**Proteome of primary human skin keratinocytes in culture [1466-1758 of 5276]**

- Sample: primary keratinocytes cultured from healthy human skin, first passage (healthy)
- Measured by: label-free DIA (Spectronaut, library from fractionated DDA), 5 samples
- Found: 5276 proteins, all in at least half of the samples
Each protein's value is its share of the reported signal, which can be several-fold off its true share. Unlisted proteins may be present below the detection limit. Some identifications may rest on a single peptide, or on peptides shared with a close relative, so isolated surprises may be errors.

1466. MRPL41 — 74 ppm
1467. SARS1 — 74 ppm
1468. DIABLO — 74 ppm
1469. DENR — 74 ppm
1470. TIAL1 — 74 ppm
1471. EIF4A3 — 74 ppm
1472. ACSS2 — 74 ppm
1473. NDUFA10 — 73 ppm
1474. RER1 — 73 ppm
1475. TRIM25 — 73 ppm
1476. SGPL1 — 73 ppm
1477. TPD52L2 — 73 ppm
1478. SEC62 — 73 ppm
1479. PPP1R14B — 73 ppm
1480. TTLL12 — 73 ppm
1481. CD81 — 73 ppm
1482. FTSJ3 — 73 ppm
1483. ATL3 — 73 ppm
1484. DPM3 — 73 ppm
1485. RRP12 — 73 ppm
1486. TP63 — 73 ppm
1487. SUGT1 — 73 ppm
1488. A2M — 73 ppm
1489. PTMS — 73 ppm
1490. EXOSC6 — 73 ppm
1491. SNRNP200 — 72 ppm
1492. EHD3 — 72 ppm
1493. HIBADH — 72 ppm
1494. SENP3 — 72 ppm
1495. DPYSL4 — 72 ppm
1496. TICAM2 — 72 ppm
1497. MAP1LC3B2/MAP1LC3B — 72 ppm
1498. PRKAR2A — 72 ppm
1499. DNASE2 — 72 ppm
1500. CARS1 — 72 ppm
1501. MAP2K1 — 72 ppm
1502. PPL — 72 ppm
1503. GEMIN5 — 72 ppm
1504. RPS29 — 72 ppm
1505. MRTO4 — 72 ppm
1506. PI4K2A — 71 ppm
1507. CD151 — 71 ppm
1508. CHD4 — 71 ppm
1509. VPS29 — 71 ppm
1510. ANPEP — 71 ppm
1511. EFNB1 — 71 ppm
1512. CREB1 — 71 ppm
1513. NOL9 — 71 ppm
1514. GPS1 — 71 ppm
1515. FIS1 — 71 ppm
1516. RBM25 — 71 ppm
1517. AGPS — 71 ppm
1518. PNP — 71 ppm
1519. GFUS — 71 ppm
1520. TMED2 — 71 ppm
1521. AP2M1 — 71 ppm
1522. HNRNPH2 — 71 ppm
1523. PAWR — 71 ppm
1524. EVL — 71 ppm
1525. TRIP6 — 71 ppm
1526. RBBP4 — 71 ppm
1527. RTRAF — 71 ppm
1528. PNPT1 — 71 ppm
1529. MVB12A — 70 ppm
1530. A0A0B4J203, receptor protein-tyrosine kinase — 70 ppm
1531. MBD2 — 70 ppm
1532. KIF3C — 70 ppm
1533. MRPL49 — 70 ppm
1534. ABCE1 — 70 ppm
1535. HAT1 — 70 ppm
1536. CHCHD6 — 70 ppm
1537. HLA-F — 70 ppm
1538. AP2A2 — 70 ppm
1539. LNPK — 70 ppm
1540. TOMM20 — 70 ppm
1541. IPO9 — 69 ppm
1542. GPX8 — 69 ppm
1543. WDR5 — 69 ppm
1544. DDT — 69 ppm
1545. LONP1 — 69 ppm
1546. NPLOC4 — 69 ppm
1547. LBR — 69 ppm
1548. NAPG — 69 ppm
1549. PLIN3 — 69 ppm
1550. NAXE — 69 ppm
1551. ALG2 — 69 ppm
1552. PRPF6 — 69 ppm
1553. MRPS18A — 69 ppm
1554. TRMT10C — 69 ppm
1555. PFDN4 — 69 ppm
1556. MYH10 — 68 ppm
1557. CSTF2 — 68 ppm
1558. ELOVL1 — 68 ppm
1559. NAA15 — 68 ppm
1560. CDKN2AIPNL — 68 ppm
1561. VASP — 68 ppm
1562. EIF4G2 — 68 ppm
1563. ETF1 — 68 ppm
1564. BRI3BP — 68 ppm
1565. XPNPEP1 — 68 ppm
1566. ABRACL — 68 ppm
1567. PSMA1 — 68 ppm
1568. TOLLIP — 68 ppm
1569. CHP1 — 68 ppm
1570. SEPTIN10 — 68 ppm
1571. MAP2K2 — 68 ppm
1572. PKM — 68 ppm
1573. NDUFV1 — 68 ppm
1574. ADAMTS5 — 68 ppm
1575. P4HA1 — 68 ppm
1576. LRRFIP1 — 67 ppm
1577. SERPINB8 — 67 ppm
1578. EPPK1 — 67 ppm
1579. KLC1 — 67 ppm
1580. HEXB — 67 ppm
1581. TIMM50 — 67 ppm
1582. ISOC1 — 67 ppm
1583. GBP1 — 67 ppm
1584. SUCLA2 — 67 ppm
1585. SRPRA — 67 ppm
1586. METAP1 — 67 ppm
1587. CCDC124 — 67 ppm
1588. MTHFD2 — 67 ppm
1589. FAHD1 — 67 ppm
1590. RAB3GAP2 — 67 ppm
1591. DERL1 — 67 ppm
1592. DYNC1LI2 — 67 ppm
1593. DEGS1 — 67 ppm
1594. SART3 — 67 ppm
1595. ANKZF1 — 67 ppm
1596. MRPL13 — 67 ppm
1597. ACOT9 — 67 ppm
1598. SCFD1 — 67 ppm
1599. VPS35L — 66 ppm
1600. RAP2B — 66 ppm
1601. CAB39L — 66 ppm
1602. CSPG4 — 66 ppm
1603. SNTB2 — 66 ppm
1604. ADK — 66 ppm
1605. PAFAH1B1 — 66 ppm
1606. TP53I11 — 66 ppm
1607. REXO2 — 66 ppm
1608. NUP205 — 66 ppm
1609. HDGFL2 — 66 ppm
1610. TIMM22 — 66 ppm
1611. PGM1 — 66 ppm
1612. BAX — 66 ppm
1613. TGM1 — 66 ppm
1614. ACBD3 — 66 ppm
1615. CCDC88A — 66 ppm
1616. HCCS — 66 ppm
1617. BCL2L13 — 66 ppm
1618. CPSF7 — 66 ppm
1619. MBNL1 — 65 ppm
1620. HEBP2 — 65 ppm
1621. DDB1 — 65 ppm
1622. NARS1 — 65 ppm
1623. TMCO1 — 65 ppm
1624. DNAJB5 — 65 ppm
1625. SDF2L1 — 65 ppm
1626. PARP1 — 65 ppm
1627. SLC25A12 — 65 ppm
1628. CARHSP1 — 65 ppm
1629. TOM1 — 65 ppm
1630. HMGN2 — 65 ppm
1631. MESD — 65 ppm
1632. B2M — 65 ppm
1633. BTF3L4 — 65 ppm
1634. COTL1 — 65 ppm
1635. ELOVL5 — 65 ppm
1636. UPF1 — 65 ppm
1637. CHCHD3 — 65 ppm
1638. TPBG — 65 ppm
1639. PAFAH1B3 — 65 ppm
1640. ITPK1 — 65 ppm
1641. HK2 — 65 ppm
1642. RHOG — 65 ppm
1643. IPO7 — 65 ppm
1644. DAP3 — 65 ppm
1645. NDUFA5 — 64 ppm
1646. CMAS — 64 ppm
1647. TSTD1 — 64 ppm
1648. HSP90AA4P — 64 ppm
1649. PYCARD — 64 ppm
1650. PSMD5 — 64 ppm
1651. DCTN3 — 64 ppm
1652. PEX11B — 64 ppm
1653. WDR18 — 64 ppm
1654. MT-ND3 — 64 ppm
1655. BLTP3A — 64 ppm
1656. MRPL4 — 64 ppm
1657. SEC61A1 — 63 ppm
1658. MYO1E — 63 ppm
1659. NCBP1 — 63 ppm
1660. FUBP3 — 63 ppm
1661. RAB11FIP1 — 63 ppm
1662. FAHD2A — 63 ppm
1663. GFM1 — 63 ppm
1664. BAK1 — 63 ppm
1665. XDH — 63 ppm
1666. PFKL — 63 ppm
1667. CSTA — 63 ppm
1668. NCSTN — 63 ppm
1669. SRRM1 — 63 ppm
1670. ARF5 — 63 ppm
1671. SLC27A4 — 63 ppm
1672. SLC30A9 — 63 ppm
1673. TTC1 — 63 ppm
1674. SLK — 63 ppm
1675. DUT — 63 ppm
1676. ORMDL1 — 63 ppm
1677. MEAK7 — 63 ppm
1678. UQCRH — 63 ppm
1679. TPP2 — 63 ppm
1680. CPSF6 — 63 ppm
1681. PSMD7 — 63 ppm
1682. MRPS7 — 63 ppm
1683. PFN2 — 63 ppm
1684. RTCB — 63 ppm
1685. ESRP1 — 63 ppm
1686. NSF — 63 ppm
1687. ITGAV — 62 ppm
1688. PPT1 — 62 ppm
1689. YARS2 — 62 ppm
1690. NAPA — 62 ppm
1691. PAK2 — 62 ppm
1692. PRPF4 — 62 ppm
1693. CARS2 — 62 ppm
1694. FERMT2 — 62 ppm
1695. SFXN3 — 62 ppm
1696. RMDN1 — 62 ppm
1697. JPT1 — 62 ppm
1698. RAB3GAP1 — 62 ppm
1699. ATP6V1F — 62 ppm
1700. ACAD9 — 62 ppm
1701. BLTP2 — 62 ppm
1702. CRK — 62 ppm
1703. ARID2 — 61 ppm
1704. MCM5 — 61 ppm
1705. FBLIM1 — 61 ppm
1706. AKR7A2 — 61 ppm
1707. SRP72 — 61 ppm
1708. RAB31 — 61 ppm
1709. EDF1 — 61 ppm
1710. CIRBP — 61 ppm
1711. hCG_1984214 — 61 ppm
1712. BCAT2 — 61 ppm
1713. ESYT2 — 60 ppm
1714. CAB39 — 60 ppm
1715. PKP2 — 60 ppm
1716. NDUFA3 — 60 ppm
1717. GNG10 — 60 ppm
1718. CHLSN — 60 ppm
1719. TEX264 — 60 ppm
1720. SRSF5 — 60 ppm
1721. TMX3 — 60 ppm
1722. DDX23 — 60 ppm
1723. BAG6 — 60 ppm
1724. ZNF326 — 60 ppm
1725. FXYD3 — 60 ppm
1726. MRPL53 — 60 ppm
1727. GCN1 — 60 ppm
1728. CYRIB — 59 ppm
1729. VAMP8 — 59 ppm
1730. PSMB7 — 59 ppm
1731. UAP1 — 59 ppm
1732. SF3A2 — 59 ppm
1733. MAL2 — 59 ppm
1734. POLR2E — 59 ppm
1735. DDX46 — 59 ppm
1736. OSBP — 59 ppm
1737. STK26 — 59 ppm
1738. MYO1D — 59 ppm
1739. DNPEP — 59 ppm
1740. COA3 — 59 ppm
1741. NENF — 59 ppm
1742. YTHDF2 — 59 ppm
1743. DCTN1 — 59 ppm
1744. ITPR3 — 58 ppm
1745. NCLN — 58 ppm
1746. PITPNB — 58 ppm
1747. NDUFB7 — 58 ppm
1748. EPS15L1 — 58 ppm
1749. NDUFA9 — 58 ppm
1750. EIF3G — 58 ppm
1751. SQSTM1 — 58 ppm
1752. CD99 — 58 ppm
1753. MCM6 — 58 ppm
1754. EGFR — 58 ppm
1755. MIX23 — 58 ppm
1756. SMAD1 — 58 ppm
1757. MRPL11 — 58 ppm
1758. CTR9 — 58 ppm